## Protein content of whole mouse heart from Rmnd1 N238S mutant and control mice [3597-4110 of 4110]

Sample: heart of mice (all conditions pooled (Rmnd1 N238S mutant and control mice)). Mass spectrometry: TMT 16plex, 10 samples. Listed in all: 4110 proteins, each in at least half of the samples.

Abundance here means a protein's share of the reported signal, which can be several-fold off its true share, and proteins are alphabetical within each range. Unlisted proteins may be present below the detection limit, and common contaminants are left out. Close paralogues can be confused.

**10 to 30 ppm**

| gene name | name |
| --- | --- |
| 1110002E22Rik | Uncharacterized protein C4orf54 homolog |
| Abcc1 | Multidrug resistance-associated protein 1 |
| Abcf3 | ATP-binding cassette sub-family F member 3 |
| Acbd5 | Acyl-CoA-binding domain-containing protein 5 |
| Acot8 | Acyl-coenzyme A thioesterase 8 |
| Afap1 | Actin filament-associated protein 1 |
| Agap1 | Arf-GAP with GTPase, ANK repeat and PH domain-containing protein 1 |
| Ahctf1 | Protein ELYS |
| Aip | AH receptor-interacting protein |
| Alg5 | Dolichyl-phosphate beta-glucosyltransferase |
| Alkbh3 | Alpha-ketoglutarate-dependent dioxygenase alkB homolog 3 |
| Amfr | E3 ubiquitin-protein ligase AMFR |
| Anapc4 | Anaphase-promoting complex subunit 4 |
| Ankle2 | Ankyrin repeat and LEM domain-containing protein 2 |
| Arfgap3 | ADP-ribosylation factor GTPase-activating protein 3 |
| Arhgap21 | Rho GTPase-activating protein 21 |
| Arid1a | AT-rich interactive domain-containing protein 1A |
| Ascc3 | Activating signal cointegrator 1 complex subunit 3 |
| Atg4b | Cysteine protease ATG4B |
| Atp6v0a2 | V-type proton ATPase 116 kDa subunit a 2 |
| Bad | Bcl2-associated agonist of cell death |
| Bmp10 | Bone morphogenetic protein 10 |
| Borcs6 | BLOC-1-related complex subunit 6 |
| Brd4 | Bromodomain-containing protein 4 |
| Brk1 | Protein BRICK1 |
| Btnl9 | Butyrophilin-like protein 9 |
| Camk2a | Calcium/calmodulin-dependent protein kinase type II subunit alpha |
| Carm1 | Histone-arginine methyltransferase CARM1 |
| Carns1 | Carnosine synthase 1 |
| Cdk16 | Cyclin-dependent kinase 16 |
| Cherp | Calcium homeostasis endoplasmic reticulum protein |
| Ciao1 | Probable cytosolic iron-sulfur protein assembly protein CIAO1 |
| Cnot8 | CCR4-NOT transcription complex subunit 8 |
| Cnpy2 | Protein canopy homolog 2 |
| Cnst | Consortin |
| Coa6 | Cytochrome c oxidase assembly factor 6 homolog |
| Col18a1 | Collagen alpha-1(XVIII) chain |
| Col5a1 | Collagen alpha-1(V) chain |
| Copz2 | Coatomer subunit zeta-2 |
| Cpd | Carboxypeptidase D |
| Crmp1 | Dihydropyrimidinase-related protein 1 |
| Cryzl1 | Quinone oxidoreductase-like protein 1 |
| Csnk2a2 | Casein kinase II subunit alpha' |
| Cyp20a1 | Cytochrome P450 20A1 |
| Dcp1a | mRNA-decapping enzyme 1A |
| Dctn6 | Dynactin subunit 6 |
| Dcun1d1 | DCN1-like protein 1 |
| Dennd4b | DENN domain-containing protein 4B |
| Dffa | DNA fragmentation factor subunit alpha |
| Diaph2 | Protein diaphanous homolog 2 |
| Dmxl2 | DmX-like protein 2 |
| Dnttip1 | Deoxynucleotidyltransferase terminal-interacting protein 1 |
| Drap1 | Dr1-associated corepressor |
| Dvl1 | Segment polarity protein dishevelled homolog DVL-1 |
| Ece1 | Endothelin-converting enzyme 1 |
| Eef1akmt1 | EEF1A lysine methyltransferase 1 |
| Eef2k | Eukaryotic elongation factor 2 kinase |
| Engase | Cytosolic endo-beta-N-acetylglucosaminidase |
| Epn1 | Epsin-1 |
| Fam177a1 | Protein FAM177A1 |
| Fam76a | Protein FAM76A |
| Fam91a1 | Protein FAM91A1 |
| Fgl2 | Fibroleukin |
| Ganc | Neutral alpha-glucosidase C |
| Gga3 | ADP-ribosylation factor-binding protein GGA3 |
| Ggcx | Vitamin K-dependent gamma-carboxylase |
| Gipc1/Gipc3 | PDZ domain-containing protein GIPC1 |
| Gmppa | Mannose-1-phosphate guanylyltransferase regulatory subunit alpha |
| Gna12 | Guanine nucleotide-binding protein subunit alpha-12 |
| Gnb4 | Guanine nucleotide-binding protein subunit beta-4 |
| Gnb5 | Guanine nucleotide-binding protein subunit beta-5 |
| Gp1bb | Platelet glycoprotein Ib beta chain |
| Gp5 | Platelet glycoprotein V |
| Gsdmd | Gasdermin-D |
| Gstt2 | Glutathione S-transferase theta-2 |
| Gtf2e1 | General transcription factor IIE subunit 1 |
| Hacl1 | 2-hydroxyacyl-CoA lyase 1 |
| Heatr5b | HEAT repeat-containing protein 5B |
| Herc2 | E3 ubiquitin-protein ligase HERC2 |
| Hexb | Beta-hexosaminidase subunit beta |
| Hspa1a/Hspa1b | Heat shock 70 kDa protein 1A |
| Hspb3 | Heat shock protein beta-3 |
| Ikbip | Inhibitor of nuclear factor kappa-B kinase-interacting protein |
| Il6st | Interleukin-6 receptor subunit beta |
| Inpp4b | Type II inositol 3,4-bisphosphate 4-phosphatase |
| Inpp5e | Phosphatidylinositol polyphosphate 5-phosphatase type IV |
| Ireb2 | Iron-responsive element-binding protein 2 |
| Jcad | Junctional cadherin 5-associated protein |
| Kdm3b | Lysine-specific demethylase 3B |
| Khk | Ketohexokinase |
| Klkb1 | Plasma kallikrein |
| Kptn | KICSTOR complex protein kaptin |
| Lamtor1 | Ragulator complex protein LAMTOR1 |
| Las1l | Ribosomal biogenesis protein LAS1L |
| Lig3 | DNA ligase 3 |
| Lmbrd1 | Lysosomal cobalamin transport escort protein LMBD1 |
| Lmf1 | Lipase maturation factor 1 |
| Lonp2 | Lon protease homolog 2, peroxisomal |
| Lpgat1 | Acyl-CoA:lysophosphatidylglycerol acyltransferase 1 |
| Lrrc8a | Volume-regulated anion channel subunit LRRC8A |
| Lrsam1 | E3 ubiquitin-protein ligase LRSAM1 |
| Lsm12 | Protein LSM12 |
| Ltf | Lactotransferrin |
| Lztfl1 | Leucine zipper transcription factor-like protein 1 |
| Manba | Beta-mannosidase |
| Map3k5 | Mitogen-activated protein kinase kinase kinase 5 |
| Mast2 | Microtubule-associated serine/threonine-protein kinase 2 |
| Mboat7 | Membrane-bound acylglycerophosphatidylinositol O-acyltransferase MBOAT7 |
| Mcm6 | DNA replication licensing factor MCM6 |
| Mcmbp | Mini-chromosome maintenance complex-binding protein |
| Mcrip2 | MAPK regulated corepressor interacting protein 2 |
| Meaf6 | Chromatin modification-related protein MEAF6 |
| Med1 | Mediator of RNA polymerase II transcription subunit 1 |
| Mepce | 7SK snRNA methylphosphate capping enzyme |
| Mfge8 | Lactadherin |
| Mkln1 | Muskelin |
| Mknk1 | MAP kinase-interacting serine/threonine-protein kinase 1 |
| Mkrn2 | E3 ubiquitin-protein ligase makorin-2 |
| Mms19 | MMS19 nucleotide excision repair protein homolog |
| Mon2 | Protein MON2 homolog |
| Mri1 | Methylthioribose-1-phosphate isomerase |
| Mrpl57 | Large ribosomal subunit protein mL63 |
| Mrps12 | Small ribosomal subunit protein uS12m |
| Mrps16 | Small ribosomal subunit protein bS16m |
| Mrps24 | Small ribosomal subunit protein uS3m |
| Mtss1 | Protein MTSS 1 |
| Naga | Alpha-N-acetylgalactosaminidase |
| Ncbp2 | Nuclear cap-binding protein subunit 2 |
| Ncstn | Nicastrin |
| Nedd1 | Protein NEDD1 |
| Nemf | Ribosome quality control complex subunit NEMF |
| Nhp2 | H/ACA ribonucleoprotein complex subunit 2 |
| Nop9 | Nucleolar protein 9 |
| Nostrin | Nostrin |
| Npc1 | NPC intracellular cholesterol transporter 1 |
| Npr3 | Atrial natriuretic peptide receptor 3 |
| Nrbp2 | Nuclear receptor-binding protein 2 |
| Ntpcr | Cancer-related nucleoside-triphosphatase homolog |
| Nubpl | Iron-sulfur cluster transfer protein NUBPL |
| Nudcd1 | NudC domain-containing protein 1 |
| Nudt16 | U8 snoRNA-decapping enzyme |
| Nup43 | Nucleoporin Nup43 |
| Oard1 | ADP-ribose glycohydrolase OARD1 |
| Ostc | Oligosaccharyltransferase complex subunit OSTC |
| P4ha2 | Prolyl 4-hydroxylase subunit alpha-2 |
| Pacs2 | Phosphofurin acidic cluster sorting protein 2 |
| Pafah1b2 | Platelet-activating factor acetylhydrolase IB subunit alpha2 |
| Pafah1b3 | Platelet-activating factor acetylhydrolase IB subunit alpha1 |
| Pak1ip1 | p21-activated protein kinase-interacting protein 1 |
| Parg | Poly(ADP-ribose) glycohydrolase |
| Pdcd11 | Protein RRP5 homolog |
| Pde12 | 2',5'-phosphodiesterase 12 |
| Pde4a | 3',5'-cyclic-AMP phosphodiesterase 4A |
| Pex5 | Peroxisomal targeting signal 1 receptor |
| Pgap1 | GPI inositol-deacylase |
| Phc2 | Polyhomeotic-like protein 2 |
| Phf5a | PHD finger-like domain-containing protein 5A |
| Phkg1 | Phosphorylase b kinase gamma catalytic chain, skeletal muscle/heart isoform |
| Phkg2 | Phosphorylase b kinase gamma catalytic chain, liver/testis isoform |
| Phldb2 | Pleckstrin homology-like domain family B member 2 |
| Pi4k2a | Phosphatidylinositol 4-kinase type 2-alpha |
| Piezo1 | Piezo-type mechanosensitive ion channel component 1 |
| Pih1d1 | PIH1 domain-containing protein 1 |
| Pik3c3 | Phosphatidylinositol 3-kinase catalytic subunit type 3 |
| Pik3r4 | Phosphoinositide 3-kinase regulatory subunit 4 |
| Pla2g15 | Lysosomal phospholipase A and acyltransferase |
| Plekha7 | Pleckstrin homology domain-containing family A member 7 |
| Plekhf1 | Pleckstrin homology domain-containing family F member 1 |
| Plxnd1/Plxnc1 | Plexin-D1 |
| Polr2e | DNA-directed RNA polymerases I, II, and III subunit RPABC1 |
| Polr2h | DNA-directed RNA polymerases I, II, and III subunit RPABC3 |
| Polr2m | DNA-directed RNA polymerase II subunit GRINL1A |
| Pon2 | Serum paraoxonase/arylesterase 2 |
| Ppig | Peptidyl-prolyl cis-trans isomerase G |
| Ppp1r13b | Apoptosis-stimulating of p53 protein 1 |
| Ppp4r1 | Serine/threonine-protein phosphatase 4 regulatory subunit 1 |
| Ppp6r2 | Serine/threonine-protein phosphatase 6 regulatory subunit 2 |
| Prmt9 | Protein arginine N-methyltransferase 9 |
| Psme3ip1 | PSME3-interacting protein |
| Ptpn1 | Tyrosine-protein phosphatase non-receptor type 1 |
| Ptprg | Receptor-type tyrosine-protein phosphatase gamma |
| Pts | 6-pyruvoyl tetrahydrobiopterin synthase |
| Pus7 | Pseudouridylate synthase 7 homolog |
| Q0VG49 | Uncharacterized protein C15orf61 homolog |
| R3hcc1 | R3H and coiled-coil domain-containing protein 1 |
| Rab31 | Ras-related protein Rab-31 |
| Rab4b | Ras-related protein Rab-4B |
| Rad50 | DNA repair protein RAD50 |
| Rap1gap2 | Rap1 GTPase-activating protein 2 |
| Rbbp5 | Retinoblastoma-binding protein 5 |
| Rbks | Ribokinase |
| Rhbdf2 | Inactive rhomboid protein 2 |
| Rida | 2-iminobutanoate/2-iminopropanoate deaminase |
| Ring1 | E3 ubiquitin-protein ligase RING1 |
| Rnf213 | E3 ubiquitin-protein ligase RNF213 |
| Rnmt | mRNA cap guanine-N(7) methyltransferase |
| Rpe | Ribulose-phosphate 3-epimerase |
| S100a16 | Protein S100-A16 |
| Samd9l | Sterile alpha motif domain-containing protein 9-like |
| Sardh | Sarcosine dehydrogenase, mitochondrial |
| Scamp4 | Secretory carrier-associated membrane protein 4 |
| Scpep1 | Retinoid-inducible serine carboxypeptidase |
| Scrib | Protein scribble homolog |
| Sdsl | Serine dehydratase-like |
| Sec11a | Signal peptidase complex catalytic subunit SEC11A |
| Septin5 | Septin-5 |
| Serpinb8 | Serpin B8 |
| Sgce | Epsilon-sarcoglycan |
| Shroom3 | Protein Shroom3 |
| Sirt2 | NAD-dependent protein deacetylase sirtuin-2 |
| Slc44a1 | Choline transporter-like protein 1 |
| Slc4a3 | Anion exchange protein 3 |
| Smad4 | Mothers against decapentaplegic homolog 4 |
| Snrpb2 | U2 small nuclear ribonucleoprotein B'' |
| Spcs2 | Signal peptidase complex subunit 2 |
| Spryd7 | SPRY domain-containing protein 7 |
| Sqstm1 | Sequestosome-1 |
| Ssbp2 | Single-stranded DNA-binding protein 2 |
| Ssc5d | Soluble scavenger receptor cysteine-rich domain-containing protein SSC5D |
| Ssrp1 | FACT complex subunit SSRP1 |
| Stab1 | Stabilin-1 |
| Stambp | STAM-binding protein |
| Stard10 | START domain-containing protein 10 |
| Stau2 | Double-stranded RNA-binding protein Staufen homolog 2 |
| Stbd1 | Starch-binding domain-containing protein 1 |
| Stk11 | Serine/threonine-protein kinase STK11 |
| Strip1 | Striatin-interacting protein 1 |
| Stx2 | Syntaxin-2 |
| Stx5 | Syntaxin-5 |
| Sugp2 | SURP and G-patch domain-containing protein 2 |
| Syt1/Syt2 | Synaptotagmin-1 |
| Tapbp | Tapasin |
| Tarbp2 | RISC-loading complex subunit TARBP2 |
| Tbcel | Tubulin-specific chaperone cofactor E-like protein |
| TCAIM | T-cell activation inhibitor, mitochondrial |
| Tek | Angiopoietin-1 receptor |
| Thoc1 | THO complex subunit 1 |
| Thoc6 | THO complex subunit 6 homolog |
| Thumpd3 | tRNA (guanine(6)-N(2))-methyltransferase THUMP3 |
| Tmem106b | Transmembrane protein 106B |
| Tmod4 | Tropomodulin-4 |
| Toe1 | Target of EGR1 protein 1 |
| Top1mt | DNA topoisomerase I, mitochondrial |
| Tpd52 | Tumor protein D52 |
| Trappc4 | Trafficking protein particle complex subunit 4 |
| Trim33 | E3 ubiquitin-protein ligase TRIM33 |
| Trim47 | E3 ubiquitin-protein ligase TRIM47 |
| Tspan9 | Tetraspanin-9 |
| Txndc17 | Thioredoxin domain-containing protein 17 |
| Ube2d3 | Ubiquitin-conjugating enzyme E2 D3 |
| Ube2g1 | Ubiquitin-conjugating enzyme E2 G1 |
| Ubl7 | Ubiquitin-like protein 7 |
| Ubqln1 | Ubiquilin-1 |
| Ufl1 | E3 UFM1-protein ligase 1 |
| Vac14 | Protein VAC14 homolog |
| Vamp7 | Vesicle-associated membrane protein 7 |
| Vkorc1 | Vitamin K epoxide reductase complex subunit 1 |
| Vps16 | Vacuolar protein sorting-associated protein 16 homolog |
| Vps33b | Vacuolar protein sorting-associated protein 33B |
| Vps37b | Vacuolar protein sorting-associated protein 37B |
| Vps39 | Vam6/Vps39-like protein |
| Washc1 | WASH complex subunit 1 |
| Wdr18 | WD repeat-containing protein 18 |
| Wwc2 | Protein WWC2 |
| Xab2 | Pre-mRNA-splicing factor SYF1 |
| Xpo5 | Exportin-5 |
| Xrcc1 | DNA repair protein XRCC1 |
| Yipf3 | Protein YIPF3 |
| Zc3hav1 | Zinc finger CCCH-type antiviral protein 1 |
| Zmiz1/Zmiz2 | Zinc finger MIZ domain-containing protein 1 |
| Znf207 | BUB3-interacting and GLEBS motif-containing protein ZNF207 |
| Zng1 | Zinc-regulated GTPase metalloprotein activator 1 |

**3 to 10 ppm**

| symbol | protein name |
| --- | --- |
| Adck2 | Uncharacterized aarF domain-containing protein kinase 2 |
| Add2 | Beta-adducin |
| Afp | Alpha-fetoprotein |
| Ahdc1 | Transcription factor Gibbin |
| Akt1s1 | Proline-rich AKT1 substrate 1 |
| Alg2 | Alpha-1,3/1,6-mannosyltransferase ALG2 |
| Ankrd13a | Ankyrin repeat domain-containing protein 13A |
| Ankrd40 | Ankyrin repeat domain-containing protein 40 |
| Ap4e1 | AP-4 complex subunit epsilon-1 |
| Apcs | Serum amyloid P-component |
| Arhgef15 | Rho guanine nucleotide exchange factor 15 |
| B3gat3 | Galactosylgalactosylxylosylprotein 3-beta-glucuronosyltransferase 3 |
| Bach1 | Transcription regulator protein BACH1 |
| Bop1 | Ribosome biogenesis protein BOP1 |
| C2cd2l | Phospholipid transfer protein C2CD2L |
| Ca14 | Carbonic anhydrase 14 |
| Ca3 | Carbonic anhydrase 3 |
| Casp8ap2 | CASP8-associated protein 2 |
| Cbr3 | Carbonyl reductase [NADPH] 3 |
| Cda | Cytidine deaminase |
| Cdk2/Cdk3 | Cyclin-dependent kinase 2 |
| Cdk6 | Cyclin-dependent kinase 6 |
| Cdkn2c | Cyclin-dependent kinase 4 inhibitor C |
| Cebpzos | Protein CEBPZOS |
| Cep68 | Centrosomal protein of 68 kDa |
| Cfap20 | Cilia- and flagella-associated protein 20 |
| Cfp | Properdin |
| Cog3 | Conserved oligomeric Golgi complex subunit 3 |
| Commd9 | COMM domain-containing protein 9 |
| Crtap | Cartilage-associated protein |
| Cyhr1 | Cysteine and histidine-rich protein 1 |
| Dcaf7 | DDB1- and CUL4-associated factor 7 |
| Ddo | D-aspartate oxidase |
| Dera | Deoxyribose-phosphate aldolase |
| Dgke | Diacylglycerol kinase epsilon |
| Dnajc1 | DnaJ homolog subfamily C member 1 |
| Dpysl4 | Dihydropyrimidinase-related protein 4 |
| Dtd1 | D-aminoacyl-tRNA deacylase 1 |
| Edc3 | Enhancer of mRNA-decapping protein 3 |
| Egfr | Epidermal growth factor receptor |
| Eif4ebp1 | Eukaryotic translation initiation factor 4E-binding protein 1 |
| Elp3 | Elongator complex protein 3 |
| Eogt | EGF domain-specific O-linked N-acetylglucosamine transferase |
| Epn2 | Epsin-2 |
| Epn3 | Epsin-3 |
| Eps8 | Epidermal growth factor receptor kinase substrate 8 |
| Exosc5 | Exosome complex component RRP46 |
| Extl2 | Exostosin-like 2 |
| Fbxo4 | F-box only protein 4 |
| Fbxw8 | F-box/WD repeat-containing protein 8 |
| Fcn1 | Ficolin-1 |
| Fen1 | Flap endonuclease 1 |
| Fkbp11 | Peptidyl-prolyl cis-trans isomerase FKBP11 |
| Fmnl1 | Formin-like protein 1 |
| Fuca2 | Plasma alpha-L-fucosidase |
| Gas6 | Growth arrest-specific protein 6 |
| Gba1 | Lysosomal acid glucosylceramidase |
| Gcc2 | GRIP and coiled-coil domain-containing protein 2 |
| Gde1 | Glycerophosphodiester phosphodiesterase 1 |
| Gemin5 | Gem-associated protein 5 |
| Gimap8 | GTPase IMAP family member 8 |
| Gnl3 | Guanine nucleotide-binding protein-like 3 |
| Golim4 | Golgi integral membrane protein 4 |
| Gpatch8 | G patch domain-containing protein 8 |
| Gsta3/Gsta1 | Glutathione S-transferase A3 |
| Gtf3c2 | General transcription factor 3C polypeptide 2 |
| Gtf3c4 | General transcription factor 3C polypeptide 4 |
| H2ax | Histone H2AX |
| Habp4 | Intracellular hyaluronan-binding protein 4 |
| Hexd | Hexosaminidase D |
| Hexim1 | Protein HEXIM1 |
| Ifit1 | Antiviral innate immune response effector IFIT1 |
| Ifit3 | Interferon-induced protein with tetratricopeptide repeats 3 |
| Ik | Protein Red |
| Ints1 | Integrator complex subunit 1 |
| Ints3 | Integrator complex subunit 3 |
| Ints7 | Integrator complex subunit 7 |
| Irf3 | Interferon regulatory factor 3 |
| Iws1 | Protein IWS1 homolog |
| Jam2 | Junctional adhesion molecule B |
| Kcnj5 | G protein-activated inward rectifier potassium channel 4 |
| Kif16b | Kinesin-like protein KIF16B |
| Kif2a | Kinesin-like protein KIF2A |
| Kif3b | Kinesin-like protein KIF3B |
| Kpna2 | Importin subunit alpha-1 |
| Lamtor2 | Ragulator complex protein LAMTOR2 |
| Lgalsl | Galectin-related protein |
| Lin7c | Protein lin-7 homolog C |
| Lrrc10 | Leucine-rich repeat-containing protein 10 |
| Ltbp1 | Latent-transforming growth factor beta-binding protein 1 |
| Ltn1 | E3 ubiquitin-protein ligase listerin |
| M6pr | Cation-dependent mannose-6-phosphate receptor |
| Marchf6 | E3 ubiquitin-protein ligase MARCHF6 |
| Mast4 | Microtubule-associated serine/threonine-protein kinase 4 |
| Micu2 | Calcium uptake protein 2, mitochondrial |
| Mink1 | Misshapen-like kinase 1 |
| Mob2 | MOB kinase activator 2 |
| Mocs1 | Molybdenum cofactor biosynthesis protein 1 |
| Mov10 | Putative helicase MOV-10 |
| Mphosph10 | U3 small nucleolar ribonucleoprotein protein MPP10 |
| Mpo | Myeloperoxidase |
| Mpp7 | MAGUK p55 subfamily member 7 |
| Mrm2 | rRNA methyltransferase 2, mitochondrial |
| Mterf4 | Transcription termination factor 4, mitochondrial |
| Mtr | Methionine synthase |
| Nbr1 | Next to BRCA1 gene 1 protein |
| Ncdn | Neurochondrin |
| Neo1 | Neogenin |
| Nifk | MKI67 FHA domain-interacting nucleolar phosphoprotein |
| Noc2l | Nucleolar complex protein 2 homolog |
| Ntmt1 | N-terminal Xaa-Pro-Lys N-methyltransferase 1 |
| Nudt17 | m7GpppN-mRNA hydrolase NUDT17 |
| Nup188 | Nucleoporin NUP188 |
| Nup50 | Nuclear pore complex protein Nup50 |
| Ormdl3/Ormdl2 | ORM1-like protein 3 |
| Osbpl11 | Oxysterol-binding protein-related protein 11 |
| Papola | Poly(A) polymerase alpha |
| Parn | Poly(A)-specific ribonuclease PARN |
| Parp9 | Protein mono-ADP-ribosyltransferase PARP9 |
| Pcmtd2 | Protein-L-isoaspartate O-methyltransferase domain-containing protein 2 |
| Pglyrp2 | N-acetylmuramoyl-L-alanine amidase |
| Pigk | GPI-anchor transamidase |
| Pik3c2a | Phosphatidylinositol 4-phosphate 3-kinase C2 domain-containing subunit alpha |
| Pik3cb/Pik3cd | Phosphatidylinositol 4,5-bisphosphate 3-kinase catalytic subunit beta isoform |
| Pitpnm1 | Membrane-associated phosphatidylinositol transfer protein 1 |
| Pja2 | E3 ubiquitin-protein ligase Praja-2 |
| Pld1 | Phospholipase D1 |
| Ppm1l | Protein phosphatase 1L |
| Ppp1r9b | Neurabin-2 |
| Ppwd1 | Peptidylprolyl isomerase domain and WD repeat-containing protein 1 |
| Prkacb | cAMP-dependent protein kinase catalytic subunit beta |
| Prkar2b | cAMP-dependent protein kinase type II-beta regulatory subunit |
| Prkce | Protein kinase C epsilon type |
| Prkci/Prkcz | Protein kinase C iota type |
| Ptcd1 | Pentatricopeptide repeat-containing protein 1, mitochondrial |
| Ptp4a2 | Protein tyrosine phosphatase type IVA 2 |
| Pycr2 | Pyrroline-5-carboxylate reductase 2 |
| Q9D7E4 | UPF0449 protein C19orf25 homolog |
| Qsox1 | Sulfhydryl oxidase 1 |
| Rai14 | Ankycorbin |
| Raver1 | Ribonucleoprotein PTB-binding 1 |
| Rbm5 | RNA-binding protein 5 |
| Rcan1 | Calcipressin-1 |
| Rchy1 | RING finger and CHY zinc finger domain-containing protein 1 |
| Rit1 | GTP-binding protein Rit1 |
| Rmc1 | Regulator of MON1-CCZ1 complex |
| Rnf25 | E3 ubiquitin-protein ligase RNF25 |
| RO60 | RNA-binding protein Ro60 |
| Rpusd3 | Mitochondrial mRNA pseudouridine synthase Rpusd3 |
| Rrp12 | RRP12-like protein |
| Rspry1 | RING finger and SPRY domain-containing protein 1 |
| S100a8 | Protein S100-A8 |
| Sar1a | Small COPII coat GTPase SAR1A |
| Scarf1 | Scavenger receptor class F member 1 |
| Scfd2 | Sec1 family domain-containing protein 2 |
| Scly | Selenocysteine lyase |
| Septin6 | Septin-6 |
| Serpina1e | Alpha-1-antitrypsin 1-5 |
| Sgpl1 | Sphingosine-1-phosphate lyase 1 |
| Sgpp1 | Sphingosine-1-phosphate phosphatase 1 |
| Shoc2 | Leucine-rich repeat protein SHOC-2 |
| Sipa1 | Signal-induced proliferation-associated protein 1 |
| Slc35f6 | Solute carrier family 35 member F6 |
| Slc9a1 | Sodium/hydrogen exchanger 1 |
| Smap2 | Stromal membrane-associated protein 2 |
| Smurf2 | E3 ubiquitin-protein ligase SMURF2 |
| Snrpd1 | Small nuclear ribonucleoprotein Sm D1 |
| Snrpe | Small nuclear ribonucleoprotein E |
| Snu13 | NHP2-like protein 1 |
| Sparcl1 | SPARC-like protein 1 |
| Spcs3 | Signal peptidase complex subunit 3 |
| Stat5a | Signal transducer and activator of transcription 5A |
| Stim1 | Stromal interaction molecule 1 |
| Stx16 | Syntaxin-16 |
| Stx18 | Syntaxin-18 |
| Tacc1 | Transforming acidic coiled-coil-containing protein 1 |
| Taok1 | Serine/threonine-protein kinase TAO1 |
| Taok3 | Serine/threonine-protein kinase TAO3 |
| Tbc1d10b | TBC1 domain family member 10B |
| Tcn2 | Transcobalamin-2 |
| Tecpr1 | Tectonin beta-propeller repeat-containing protein 1 |
| Tfcp2 | Alpha-globin transcription factor CP2 |
| Thnsl1 | Threonine synthase-like 1 |
| Tkfc | Triokinase/FMN cyclase |
| Tmed4 | Transmembrane emp24 domain-containing protein 4 |
| Tmem135 | Transmembrane protein 135 |
| Tmem94 | Transmembrane protein 94 |
| Tor1b | Torsin-1B |
| Tpk1 | Thiamine pyrophosphokinase 1 |
| Trabd | TraB domain-containing protein |
| Trim32 | E3 ubiquitin-protein ligase TRIM32 |
| Trmt1l | tRNA (guanine(27)-N(2))-dimethyltransferase |
| Ttc12 | Tetratricopeptide repeat protein 12 |
| Ttc17 | Tetratricopeptide repeat protein 17 |
| Ubfd1 | Ubiquitin domain-containing protein UBFD1 |
| Umps | Uridine 5'-monophosphate synthase |
| Usp46/Usp12 | Ubiquitin carboxyl-terminal hydrolase 46 |
| Uvrag | UV radiation resistance-associated protein |
| Virma | Protein virilizer homolog |
| Vps51 | Vacuolar protein sorting-associated protein 51 homolog |
| Vrk2 | Serine/threonine-protein kinase VRK2 |
| Wasl | Actin nucleation-promoting factor WASL |
| Wdr46 | WD repeat-containing protein 46 |
| Wdr47 | WD repeat-containing protein 47 |
| Wdr81 | WD repeat-containing protein 81 |
| Wtap | Pre-mRNA-splicing regulator WTAP |
| Xpot | Exportin-T |
| Xrcc6 | X-ray repair cross-complementing protein 6 |
| Zhx2 | Zinc fingers and homeoboxes protein 2 |
| Znf771 | Zinc finger protein 771 |
| Znfx1 | NFX1-type zinc finger-containing protein 1 |
| Zswim8 | Zinc finger SWIM domain-containing protein 8 |
| Zzef1 | Zinc finger ZZ-type and EF-hand domain-containing protein 1 |

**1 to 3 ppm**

| gene name | protein |
| --- | --- |
| Atf7ip | Activating transcription factor 7-interacting protein 1 |
| Casp6 | Caspase-6 |
| Ccdc25 | Coiled-coil domain-containing protein 25 |
| Cd47 | Leukocyte surface antigen CD47 |
| Cetn2/Cetn1 | Centrin-2 |
| Cpn1 | Carboxypeptidase N catalytic chain |
| Ctc1 | CST complex subunit CTC1 |
| Ctdsp1/Ctdspl | Carboxy-terminal domain RNA polymerase II polypeptide A small phosphatase 1 |
| Dok7 | Protein Dok-7 |
| Elmo1 | Engulfment and cell motility protein 1 |
| Gpt2 | Alanine aminotransferase 2 |
| Itga2 | Integrin alpha-2 |
| Kdm5a | Lysine-specific demethylase 5A |
| Kif21a | Kinesin-like protein KIF21A |
| Nat10 | RNA cytidine acetyltransferase |
| Nf2 | Merlin |
| Pitpnc1 | Cytoplasmic phosphatidylinositol transfer protein 1 |
| Smarcd3/Smarcd1/Smarcd2 | SWI/SNF-related matrix-associated actin-dependent regulator of chromatin subfamily D member 3 |
| Srsf10 | Serine/arginine-rich splicing factor 10 |
| Tbc1d9b | TBC1 domain family member 9B |
| Tdrd3 | Tudor domain-containing protein 3 |
| Trub2 | Pseudouridylate synthase TRUB2, mitochondrial |
| Urgcp | Up-regulator of cell proliferation |
| Usp8 | Ubiquitin carboxyl-terminal hydrolase 8 |
| Utp20 | Small subunit processome component 20 homolog |
| Zc3h11a | Zinc finger CCCH domain-containing protein 11A |

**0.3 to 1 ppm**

| gene name | protein |
| --- | --- |
| Bcas3 | BCAS3 microtubule associated cell migration factor |
| Trafd1 | TRAF-type zinc finger domain-containing protein 1 |

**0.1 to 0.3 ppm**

| symbol | description |
| --- | --- |
| Ikbkb | Inhibitor of nuclear factor kappa-B kinase subunit beta |